## Rattus norvegicus Septin4, Septin-4

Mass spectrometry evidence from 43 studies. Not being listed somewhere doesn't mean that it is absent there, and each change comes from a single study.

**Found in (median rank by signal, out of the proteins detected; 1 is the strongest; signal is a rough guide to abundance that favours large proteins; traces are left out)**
- cerebellum molecular layer; no. 250 of 5100 (1 study)
- cerebellar white matter; no. 290 of 4900 (1 study)
- medial prefrontal cortex; no. 460 of 4500 (1 study)
- lung; no. 620 of 7600 (2 studies, 470 to 770)
- lateral septum; no. 450 of 3800 (1 study)
- visual cortex; no. 330 of 1900 (1 study)
- spinal cord; no. 640 of 6200 (3 studies, 390 to 1600)
- neocortex; no. 500 of 3300 (1 study)
- brain; no. 530 of 3300 (5 studies, 350 to 1000)
- hippocampus; no. 690 of 4200 (10 studies, middle half 570 to 1000)
- frontal cortex; no. 880 of 5800 (2 studies, 530 to 1200)
- trigeminal ganglion; no. 810 of 4800 (1 study)
- nucleus accumbens; no. 900 of 5900 (2 studies, 440 to 1400)
- spinal dorsal horn; no. 570 of 1700 (1 study)
- neurointermediate lobe of pituitary; no. 1400 of 7800 (1 study)
- glomerulus; no. 1500 of 6200 (1 study)
- cerebral cortex; no. 1200 of 3900 (1 study)
- medial amygdala; no. 1800 of 4500 (1 study)
- kidney tubules; no. 2200 of 5900 (1 study)
- oligodendrocyte precursor cells; no. 1800 of 3400 (1 study)
- kidney; no. 2700 of 7300 (3 studies, 2300 to 3000)
- heart; no. 2400 of 4500 (4 studies, 2200 to 3200)
- atrial cardiomyocytes; no. 2500 of 4400 (1 study)
- bone marrow mesenchymal stromal cells; no. 4000 of 7300 (1 study)
- liver; no. 3600 of 5600 (2 studies, 2600 to 4500)
- cardiomyocytes; no. 3800 of 5500 (1 study)

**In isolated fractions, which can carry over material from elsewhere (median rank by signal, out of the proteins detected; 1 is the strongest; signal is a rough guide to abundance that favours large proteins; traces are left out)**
- striatum, membranes; no. 680 of 2400 (1 study)
- frontal cortex, synaptosomes; no. 1100 of 6700 (1 study)

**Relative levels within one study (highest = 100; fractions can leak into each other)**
- lung 100, kidney 19, skeletal muscle 4, testis 2

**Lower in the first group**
- NHE6 knockout vs wild type [hippocampus of 8.5-month-old male rats]: 1.4-fold (n=7)

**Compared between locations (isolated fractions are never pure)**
- synaptic vesicle fraction vs synaptosome fraction [Rattus norvegicus brain]: 2.9-fold lower (n=3)
- brain vs liver [Rattus norvegicus]: quantified only in brain (n=3)
- tubules vs glomeruli, after ex vivo perifusion [Rattus norvegicus]: 2.1-fold lower (n=3)
- lung vs kidney [Rattus norvegicus]: 4.8-fold higher (n=4)
- testis vs kidney [Rattus norvegicus]: 9.1-fold lower (n=4)